XPO1 (Exportin 1), Bos taurus

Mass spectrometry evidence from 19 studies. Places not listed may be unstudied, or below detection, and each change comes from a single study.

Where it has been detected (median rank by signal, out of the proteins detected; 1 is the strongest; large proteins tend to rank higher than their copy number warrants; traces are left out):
rumen epithelium — no. 280 of 3000 (1 study)
arcuate nucleus — no. 480 of 4300 (1 study)
peripheral blood lymphocytes — no. 340 of 1900 (1 study)
kidney — no. 570 of 5200 (1 study)
submandibular gland — no. 500 of 3100 (1 study)
anterior pituitary — no. 560 of 3800 (1 study)
MDBK cells (Bos taurus with Caprine alphaherpesvirus 1) — no. 620 of 3100 (1 study)
MDBK cells — no. 630 of 3100 (1 study)
endometrial epithelial cells — no. 480 of 1700 (1 study)
granulosa cells — no. 790 of 4100 (1 study)
testis — no. 970 of 4400 (1 study)
myoblasts — no. 1000 of 4800 (1 study)
corpus luteum — no. 740 of 1700 (1 study)
blastocyst — no. 960 of 2200 (2 studies, 730 to 1200)
sperm — no. 1200 of 2100 (2 studies, 980 to 1400)
cumulus cells — no. 1300 of 2100 (1 study)

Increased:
blastocyst vs 8-12 cell stage — pools of 4 in vivo-developed embryos from Holstein donor cows — 7.3x (n=4)

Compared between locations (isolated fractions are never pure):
outer cortex region 2 vs inner cortex — insoluble fraction of lens cortex fiber cells from bovine lenses — 2.1x higher (n=4)